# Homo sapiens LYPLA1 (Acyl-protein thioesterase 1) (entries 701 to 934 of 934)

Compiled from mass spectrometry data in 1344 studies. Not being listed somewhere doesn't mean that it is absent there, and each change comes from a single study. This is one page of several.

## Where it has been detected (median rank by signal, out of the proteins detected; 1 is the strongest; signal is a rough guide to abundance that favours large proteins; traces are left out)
COR-L24 cells — #3000 of 8500 (1 study)
brown adipocytes — #1800 of 3100 (1 study)
HepAD38 cells — #2100 of 4400 (1 study)
cytotrophoblast progenitor cells — #1700 of 2900 (1 study)
skull — #2300 of 5100 (1 study)
MUTZ-3 cells — #2100 of 4200 (1 study)
temporal lobe — #2000 of 3800 (1 study)
NCI-H838 cells — #1900 of 3100 (1 study)
CHME3 cells — #2100 of 3800 (1 study)
MDA-MB-231 cells — #2300 of 4900 (29 studies, middle half 1900 to 2800)
lentoid bodies — #3100 of 8700 (1 study)
HFFF-TERT fibroblasts (Homo sapiens with human cytomegalovirus) — #2600 of 5800 (1 study)
conventional CD4+ T cells — #1800 of 3000 (1 study)
premotor cortex — #2100 of 3700 (1 study)
pancreatic stroma — #2500 of 5300 (1 study)
Patu-T cells — #1800 of 2800 (1 study)
MRC-5 cells — #2400 of 4700 (2 studies, 2000 to 2800)
A673 cells — #2600 of 5900 (2 studies, 2400 to 2900)
giant cell tumor of bone cells — #2900 of 7000 (1 study)
MRC-5 cells (Homo sapiens with Simian adenovirus Y25 with Severe acute respiratory syndrome coronavirus 2) — #2700 of 5900 (1 study)
SNU-423 cells — #2800 of 6600 (1 study)
low-grade serous ovarian cancer cells — #2000 of 3400 (1 study)
T-ALL cells — #3000 of 7500 (1 study)
dorsolateral prefrontal cortex — #1900 of 2800 (1 study)
SU.86.86 cells — #3100 of 7900 (1 study)
ovarian clear cell carcinoma cells — #2800 of 6100 (1 study)
Hep3B2.1-7 cells — #2900 of 6600 (1 study)
Hs 578T cells — #2700 of 5600 (2 studies, 2100 to 3200)
urothelial tumoroids — #2200 of 3800 (1 study)
PEO1 cells — #2900 of 6300 (1 study)
NLF cells — #2200 of 3600 (1 study)
pleura — #2700 of 5500 (1 study)
glioblastoma primary cells — #2100 of 3200 (1 study)
Huh7 cells (Homo sapiens with SARS coronavirus) — #3000 of 6500 (1 study)
UPMD2 cells — #2100 of 3200 (1 study)
pelvis — #2800 of 5400 (1 study)
H1975 cells — #2100 of 3000 (1 study)
hippocampus — #2400 of 4100 (2 studies, 2100 to 2800)
hepatic stellate cells — #3000 of 6400 (1 study)
cultured adipocytes — #3000 of 6000 (1 study)
cervical squamous cell carcinoma cells — #3100 of 6300 (1 study)
skull bone marrow — #2600 of 4300 (1 study)
LM3 cells — #2800 of 5300 (1 study)
pancreatic tumor epithelium — #2200 of 3200 (1 study)
3D bone model — #2300 of 3300 (1 study)
1321N1 cells — #4100 of 11000 (1 study)
iPSC-derived retinal pigment epithelium — #3400 of 7600 (1 study)
astrocytes (Homo sapiens with Severe acute respiratory syndrome coronavirus 2) — #3000 of 5600 (1 study)
nasal mucosa — #2500 of 4000 (1 study)
urothelial cells — #3400 of 7500 (1 study)
fibroblasts (Homo sapiens with human cytomegalovirus) — #3200 of 6600 (1 study)
HFFF2 cells (Homo sapiens with Human betaherpesvirus 5) — #3300 of 6800 (1 study)
ERα-CALUX cells — #2700 of 4700 (1 study)
HFFF2 cells — #3300 of 6700 (1 study)
retinal pigment epithelium — #3400 of 7100 (1 study)
VL-17A cells — #3100 of 6100 (1 study)
astrocytes (Homo sapiens with Human immunodeficiency virus 1 with Severe acute respiratory syndrome coronavirus 2) — #3000 of 5600 (1 study)
HFFF-TERT fibroblasts (Homo sapiens with Vaccinia virus) — #3400 of 6900 (2 studies, 2300 to 4500)
urothelial cells (Homo sapiens with BK polyomavirus) — #3500 of 7500 (1 study)
HFFF-TERT fibroblasts — #3400 of 6900 (2 studies, 2300 to 4500)
meibomian gland carcinoma cells — #2500 of 3800 (1 study)
vertebra bone marrow — #3100 of 5400 (1 study)
bone marrow stromal stem cells — #2600 of 3700 (1 study)
RH36 cells — #2800 of 4300 (1 study)
Huh7 cells (Homo sapiens with MERS coronavirus) — #3500 of 6900 (1 study)
osteoblasts — #3700 of 7100 (1 study)
K029A cells — #3600 of 6600 (1 study)
MEL202 R625G-DEG cells — #4000 of 7900 (1 study)
metastatic pancreatic ductal adenocarcinoma tumor — #3800 of 7000 (1 study)
prefrontal cortex — #4300 of 8500 (1 study)
valve interstitial cells — #4000 of 7600 (1 study)
LM2 cells — #4000 of 7400 (1 study)
TEX cells — #3800 of 6800 (1 study)
renal proximal tubular epithelial cells (Homo sapiens with BK polyomavirus) — #4100 of 7500 (1 study)
HFFF-TERT fibroblasts (Homo sapiens with Human betaherpesvirus 5) — #4200 of 7800 (1 study)
renal proximal tubular epithelial cells — #4200 of 7500 (1 study)
D283 Med cells — #4900 of 9600 (1 study)
MDA-MB-231-LM2 cells — #3800 of 5600 (1 study)
cultured breast cell line — #4400 of 6900 (1 study)
midbrain organoids — #4300 of 6300 (1 study)

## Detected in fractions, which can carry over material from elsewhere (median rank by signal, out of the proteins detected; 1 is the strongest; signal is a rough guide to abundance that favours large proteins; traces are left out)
retina, extracellular vesicles — #120 of 1300 (1 study)
virions (Zaire ebolavirus with Homo sapiens) — #280 of 3300 (1 study)
K562 cells, mitochondria soluble fraction — #340 of 2200 (1 study)
naive pluripotent stem cells, chromatin — #590 of 5600 (1 study)
P493-6 cells, membranes — #470 of 2700 (1 study)
amniotic fluid, extracellular vesicles — #600 of 4100 (2 studies, 430 to 760)
neutrophils, cytosol — #360 of 1500 (1 study)
LoVo cells, culture medium — #440 of 2100 (1 study)
Jurkat cells, SMA-resistant membranes — #370 of 1500 (1 study)
BLaER1 cells, chromatin — #720 of 4800 (1 study)
seminal plasma, extracellular vesicles — #520 of 2200 (1 study)
16HBE14o- cells, microvesicles — #680 of 3800 (1 study)
HD-MB03 cells, nucleus — #520 of 2200 (1 study)
A549 cells, late endosomes (Homo sapiens with Influenza A virus) — #950 of 7200 (1 study)
umbilical vein endothelial cells, mitochondria (Homo sapiens with Acinetobacter baumannii) — #570 of 2600 (1 study)
MCF7 cells, extracellular vesicles — #590 of 2600 (1 study)
HEK293T cells, mitochondria — #600 of 2700 (2 studies, 430 to 780)
IMR-90 cells, insoluble fraction — #1000 of 7300 (1 study)
colorectal cancer organoids, culture medium — #740 of 3700 (1 study)
COLO 205 cells, culture medium — #600 of 2200 (1 study)
LoVo cells, extracellular vesicles — #570 of 2000 (1 study)
HT-29 cells, culture medium — #600 of 2200 (1 study)
HT-29 cells, extracellular vesicles — #630 of 2300 (1 study)
HEK293F cells, cytoplasm — #1000 of 5700 (1 study)
T128 cells, cell surface — #700 of 2800 (1 study)
HUVEC, culture medium — #770 of 3100 (1 study)
KG-1a cells, SMA-resistant membranes — #720 of 2700 (1 study)
urine, extracellular vesicles — #720 of 2700 (3 studies, 120 to 740)
foreskin fibroblasts, cytoplasm — #1100 of 5900 (1 study)
engineered vascular tissue, ECM-enriched extract (guanidine) — #1300 of 7800 (1 study)
engineered vascular tissue, soluble extract — #1300 of 8100 (1 study)
A549 cells, early endosomes (Homo sapiens with Influenza A virus) — #1300 of 7400 (1 study)
K562 cells, mitochondria — #870 of 3100 (1 study)
Jurkat cells, extracellular vesicles — #950 of 3600 (1 study)
IMR-90 cells, soluble fraction — #1400 of 7100 (1 study)
HEK293 cells, cytosol — #980 of 3500 (1 study)
induced pluripotent stem cells, mitochondria-enriched membranes — #960 of 3300 (1 study)
HEK293 cells, mitochondria — #1400 of 6900 (3 studies, 780 to 1500)
K562 cells, NP-40-soluble fraction — #1300 of 5400 (1 study)
HEK293 cells, soluble fraction — #1100 of 4300 (1 study)
vascular smooth muscle cells, extracellular vesicles — #1100 of 3900 (1 study)
HBEC34-KT cells, culture medium — #1300 of 5000 (1 study)
neuroblastoma xenograft, plasma membrane — #1300 of 4400 (1 study)
MDA-MB-231 cells, cytosol — #1300 of 4200 (1 study)
16HBE14o- cells, microvesicles (Homo sapiens with Mycobacteroides abscessus) — #1300 of 4500 (1 study)
NGP cells, plasma membrane — #1600 of 5500 (1 study)

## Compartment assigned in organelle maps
cytosol — U2OS cells, SGBS adipocytes, SGBS preadipocytes, HaCaT cells, iPSC-CMs
cytosol, including cytoskeleton — HCC827 cells, MCF7 cells, NCI-H322 cells

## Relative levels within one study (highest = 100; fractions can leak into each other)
haematopoietic and lymphoid cancer cell lines 100, large intestine cancer cell lines 57, autonomic ganglia cancer cell lines 55, kidney cancer cell lines 54, down to central nervous system cancer cell lines 24
T47D cells 100, BT-20 cells 96, HCC1419 cells 90, HCC1143 cells 78, down to SUM149PT cells 53
HCC2157 cells 100, HCC1599 cells 78, HCC1937 cells 70, BT-549 cells 61, down to MDA-MB-231 cells 40
hepatocytes 100, Kupffer cells 61, liver sinusoidal endothelial cells 24, hepatic stellate cells 21
HT-29 cells 100, RKO cells 76, induced pluripotent stem cells 56
T47D cells 100, HCC1937 cells 96, BT-20 cells 59, MCF7 cells 48, down to MDA-MB-415 cells 12
KG-1 cells 100, MOLM-13 cells 82, ME-1 cells 73, RS4;11 cells 65, down to ML-2 cells 20
SH-4 cells 100, SK-MEL-1 cells 76, A375 cells 75, SK-MEL-3 cells 59, down to RPMI-7951 cells 43
TT cells 100, KYSE-270 cells 48, COR-L24 cells 38, SU.86.86 cells 33
embryonic stem cells 100, 2102Ep cells 72, foreskin fibroblasts 23
CAL-33 cells 100, SK-N-AS cells 64, Jurkat cells 54, HEK293T cells 47
RPE1 cells 100, HEK293T cells 60, U2OS cells 54, HCT116 cells 47
SNU-182 cells 100, HuH-1 cells 80, PH5CH hepatocytes 73, HepG2 cells 72, down to HLF cells 38
K562 cells 100, A431 cells 64, LPS141 cells 64, NCI-H2030 cells 61, down to Jurkat cells 28
HPAC cells 100, Panc 10.05 cells 90, AsPC-1 cells 68, SW1990 cells 43, down to PANC-1 cells 37
PH5CM-LTb1 cells 100, PH5CH-LTm cells 95, SNU-182 cells 80, HuH-1 cells 65, down to HLF cells 30
astrocytes 100, GIN28 cells 58, GIN31 cells 57, GIN8 cells 47
astrocytes membranes 100, GIN28 cells membranes 69, GIN8 cells membranes 63, GIN31 cells membranes 40
NIH:OVCAR-3 cells 100, JHOC-5 cells 91, KURAMOCHI cells 90, ES-2 cells 86, down to CaOV3 cells 46
fractions of neural stem cells: cytosol 100, whole 80, nucleus 29
NOMO-1 cells 100, K562 cells 77, MOLM-16 cells 45
MCF10A cells 100, BT-549 cells 86, MDA-MB-231 cells 16
fractions of HEK293T cells: whole 100, microsomes 50, REEP5-positive ER membrane vesicles 40
fractions of HEK293T cells: whole 100, microsomes 48, SEC61b-positive ER membrane vesicles 38
fractions of MDA-MB-231 cells: motile vesicles 100, blebbisomes 59, large extracellular vesicles 36, small extracellular vesicles 34

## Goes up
PeS-9 (4 µM, 48 h) vs DMSO vehicle [human 22Rv1 prostate cancer cells]: 2× (n=3)
CHIR99021 vs untreated [concentrated conditioned medium of human bone marrow-derived multipotent stromal cells cultured in serum-free medium]: 1.6× (n=4)
triple-negative breast tumor vs matched adjacent non-tumor tissue [surgically resected breast tissue from patients with triple-negative breast cancer]: 2.7× (n=9)
primary colorectal cancer tumour vs normal colon tissue [formalin-fixed paraffin-embedded tissue from colorectal cancer patients]: 2.2× (n=16)
rosiglitazone vs solvent control [adipocytes differentiated in culture from stromal vascular fraction cells of human subcutaneous adipose tissue]: 1.6× (n=7)
neoplastic parenchyma vs histologically healthy acinar parenchyma [microdissected parenchymal regions of pancreas from pancreatic ductal adenocarcinoma patients]: 1.5× (n=9)
PNPLA3-I148M vs wild-type PNPLA3, both treated with oleic acid for 16 h [human Hep3B hepatoma cells with endogenous PNPLA3 (HiBiT-tagged)]: 1.5× (n=8)
PSTK knockout vs wild type [human HT-1080 cells]: 1.5× (n=5)
PSTK knockout vs wild type, both treated with BSO [human HT-1080 cells]: 1.5× (n=5)
Inflachromene (5 days) vs untreated [proliferative early-passage human IMR90 lung fibroblasts]: 1.6× (n=3)
9 days of differentiation vs undifferentiated iPSCs [human iPSC-derived NGN2-induced glial-free excitatory neurons (igNeurons) differentiated from iPSCs]: 1.6× (n=3)
iPSC 201B7 vs parental dermal fibroblasts [human induced pluripotent stem cells 201B7 vs human dermal fibroblasts HDF1388 in culture]: 2.4× (n=3)
day 60 vs day 5 of maturation, cTnC D65A mutant [human iPSC-derived cardiomyocytes]: 1.9× (n=3)
day 10 of neuronal differentiation vs undifferentiated iPSCs [human KOLF2.1J iPSCs differentiated into neurons in culture]: 2× (n=5)
day 14 of neuronal differentiation vs undifferentiated iPSCs [human KOLF2.1J iPSCs differentiated into neurons in culture]: 2.9× (n=5)
day 21 of neuronal differentiation vs undifferentiated iPSCs [human KOLF2.1J iPSCs differentiated into neurons in culture]: 2.3× (n=5)
chromophobe renal cell carcinoma tumour vs adjacent healthy kidney tissue [adjacent non-tumour kidney tissue from patients with chromophobe renal cell carcinoma]: 2× (n=10)
aortic valve stenosis vs mitral valve regurgitation [left ventricular myocardial tissue of human adults]: 1.5× (n=17)
hepatocellular carcinoma vs intrahepatic cholangiocarcinoma on normal liver [fresh-frozen tumour tissue from patients with liver or bile duct cancers]: 2.1× (n=6)
LNCaP prostate cancer cells vs benign RWPE-1 cells, both in MEM [human LNCaP prostate cancer cells vs human RWPE-1 benign prostate epithelial cells]: 1.7× (n=3)
TGFb vs serum-free medium alone [human LX2 hepatic stellate cells]: 1.6× (n=3)
tamoxifen-resistant (TAMR) vs parental, both serum-starved and unstimulated [human MCF7 breast cancer cells]: 1.5× (n=3)
cisplatin-resistant vs cisplatin-sensitive [human MDA-MB-231 triple-negative breast cancer cells]: 1.8× (n=3)
palbociclib (7 days) vs DMSO [serum-free culture medium of human MDA-MB-231 breast cancer cells]: 1.4× (n=3)
radioresistant vs parental (radiosensitive) [human MDA-MB-231 triple-negative breast cancer cells]: 1.7× (n=3)
doxycycline-induced EWSR1-FLI1 knockdown vs untreated [human MHH-ES-1 Ewing sarcoma cells with doxycycline-inducible EWSR1-FLI1 shRNA]: 1.8× (n=3)
acinar cell carcinoma vs normal [formalin-fixed paraffin-embedded pancreas tissue from people]: 1.7× (n=9)
pancreatoblastoma vs normal [formalin-fixed paraffin-embedded pancreas tissue from people]: 1.7× (n=9)
c-Myc transformed vs immortalized parent line [human TIG-3 diploid fibroblasts and lines derived from them]: 1.5× (n=4)
stage T2-T3 grade 3 vs stage Ta grade 1 tumours [urothelial bladder cancer tissue from patients]: 9.8× (n=6)
reconditioning with whole blood vs decellularized [tissue-engineered human veins]: 1.6× (n=15)
TA shRNA knockdown vs wild type (10 days) [human WaGa Merkel cell carcinoma cells]: 1.5× (n=3)

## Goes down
osteogenic induction for 14 days vs growth medium (day 0), mock control cells [human ASC/TERT1 adipose-derived mesenchymal stem cells carrying an empty vector]: 1.7× (n=3)
EBV infection (2 days) vs uninfected [primary B cells isolated from human peripheral blood and cultured]: 1.3× (n=3)
EBV infection (4 days) vs uninfected [primary B cells isolated from human peripheral blood and cultured]: 1.6× (n=3)
EBV infection (7 days) vs uninfected [primary B cells isolated from human peripheral blood and cultured]: 1.6× (n=3)
EBV infection (14 days) vs uninfected [primary B cells isolated from human peripheral blood and cultured]: 1.5× (n=3)
EBV infection (28 days) vs uninfected [primary B cells isolated from human peripheral blood and cultured]: 1.5× (n=3)
120 days of differentiation vs undifferentiated stem cells [human neocortex-derived neuroepithelial stem cell cultures]: 2.3× (n=2)
day 7 of differentiation vs day 0 iPSCs [human Ff-I01 iPSCs differentiated into hepatocyte-like cells in 2D culture]: 1.4× (n=3)
day 9 of differentiation vs day 0 iPSCs [human Ff-I01 iPSCs differentiated into hepatocyte-like cells in 2D culture]: 1.7× (n=3)
day 11 of differentiation vs day 0 iPSCs [human Ff-I01 iPSCs differentiated into hepatocyte-like cells in 2D culture]: 1.6× (n=3)
day 13 of differentiation vs day 0 iPSCs [human Ff-I01 iPSCs differentiated into hepatocyte-like cells in 2D culture]: 1.4× (n=3)
100 nM CG-428 (2 h) vs DMSO [human KM-12 colorectal cancer cells]: 1.6× (n=3)
MDA-MB-231 triple-negative breast cancer cells vs non-tumorigenic MCF-10A cells [human MDA-MB-231 breast cancer cells vs human MCF-10A breast epithelial cells]: 6.1× (n=9)
COX4I1 sgRNA vs control sgRNA [mitochondria isolated from human MOLM-13 Cas9-expressing leukemia cells]: 1.4× (n=3)
TGFb1 (20 ng/ml, 5 h) vs untreated, both with SETDB1 knockdown [conditioned medium of immortalized Duchenne muscular dystrophy human myotubes]: 3× (n=3)
PC3 prostate cancer cells vs benign RWPE-1 cells, both in MEM [human PC3 prostate cancer cells vs human RWPE-1 benign prostate epithelial cells]: 4.3× (n=3)
day 18 vs day 0 of neuronal induction, 3D culture [human ReNcell neural stem cells differentiated into neurons]: 1.4× (n=2)
FB23-2 (8 µM, 24 h) vs DMSO [patient-derived SU-DIPGXIII diffuse midline glioma cells]: 3.6× (n=3)
MZ1-resistant vs parental [human SUM159 breast cancer cells]: 1.6× (n=4)

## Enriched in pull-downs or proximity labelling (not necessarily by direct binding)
OxPAPC liposome pull-down vs PAPC liposome pull-down, CHAPS eluate [streptavidin-bead pull-downs from pooled human blood plasma]: 3.4× (n=3)
x-alk-TA probe with UV vs without UV [neutravidin pull-downs of clicked probe-labeled proteins from human epithelial cancer cells]: quantified only in x-alk-TA UV (n=4)
AIFM1-HA pull-down vs mock [anti-HA pull-downs from human HEK293T AIFM1 knockout cells]: quantified only in AIFM1-HA (n=4)
NUDT5-3xFlag pull-down vs untagged control pull-down [anti-FLAG pull-downs from human HEK293T cells]: 2.4× (n=3, technical repeats)
probe-labelled vs no-probe control, in normal tumor-adjacent tissue [normal tumor-adjacent lung tissue of non-small cell lung cancer patients]: quantified only in NTA probe (n=10)

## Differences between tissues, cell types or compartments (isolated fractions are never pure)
embryonal carcinoma cells vs foreskin fibroblasts [Homo sapiens]: 3.3× higher (n=3)
late vs early endosomes, infected without amphotericin B [Homo sapiens A549 cells]: 1.6× higher (n=3)
density fraction 4 (endo-lysosomal-enriched EVs) vs fraction 1 (plasma membrane-enriched EVs) [extracellular vesicles isolated by density gradient from postmortem brain tissue of individuals with Alzheimer's disease]: 2× lower (n=8)
nucleus vs cytosol, resting cells [Homo sapiens CD4+ T cells]: 3.5× lower (n=3)
membrane/organelle fraction vs cytosol, resting cells [Homo sapiens CD4+ T cells]: 1.5× lower (n=3)
embryonic stem cells vs foreskin fibroblasts [Homo sapiens]: 4.4× higher (n=3)
fibroblastic foci vs IPF alveoli [laser-capture microdissected formalin-fixed lung tissue from humans]: 1.7× lower (n=12)
fibroblasts vs iPSCs [Homo sapiens]: 1.4× lower (n=3)
nuclear vs cytoplasmic fraction, mock-infected [Homo sapiens foreskin fibroblasts]: 11× lower (n=3)
nuclear fraction vs cytoplasmic fraction [Homo sapiens HEK293F cells]: 7.2× lower (n=4)
microsomes vs cell lysate [human HEK293T cells expressing cleavable epitope-tagged REEP5]: 1.9× lower (n=3)
microsomes vs cell lysate [human HEK293T cells expressing cleavable epitope-tagged SEC61b]: 2.2× lower (n=3)
hepatic stellate cells vs hepatocytes [Homo sapiens]: 4.5× lower (n=3)
HT-29 cells vs iPSCs [Homo sapiens]: 1.8× higher (n=3)
KURAMOCHI vs OVSAHO cells [Homo sapiens]: 1.9× higher (n=6)
KURAMOCHI vs CAOV3 cells [Homo sapiens]: 1.9× higher (n=6)
liver sinusoidal endothelial cells vs hepatocytes [Homo sapiens]: 3.2× lower (n=3)
MCF-7 vs HEK293 cells [Homo sapiens]: 2.5× higher (n=3)
MoVes vs small EVs [extracellular vesicles from human MDA-MB-231 breast cancer cells]: 3× higher (n=3)
nucleus vs whole cell input [human neural stem cells]: 2.6× lower (n=4)
nucleus vs cytosol [human neural stem cells]: 3.4× lower (n=4)
PC3 vs 22RV1 cells, both vehicle controls in full medium [Homo sapiens]: 9.9× lower (n=2)
regulatory T cells vs conventional CD4+ T cells [Homo sapiens]: 1.7× higher (n=3)
RKO cells vs iPSCs [Homo sapiens]: 1.4× higher (n=3)
SCC-25 cells vs HSC-6 cells [Homo sapiens]: 3.5× lower (n=3)